GTP-binding protein Di-Ras2 (DIRAS2), Macaca fascicularis

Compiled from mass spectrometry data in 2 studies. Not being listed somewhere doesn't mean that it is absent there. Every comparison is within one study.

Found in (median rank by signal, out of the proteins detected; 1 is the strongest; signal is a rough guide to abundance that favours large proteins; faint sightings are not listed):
- cerebral cortex — no. 1700 of 5300 (1 study)
- spinal cord — no. 2300 of 5200 (1 study)

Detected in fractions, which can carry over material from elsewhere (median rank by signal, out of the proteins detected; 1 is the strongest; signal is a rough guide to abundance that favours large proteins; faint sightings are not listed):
- cerebral cortex, synaptosomes — no. 1300 of 7900 (1 study)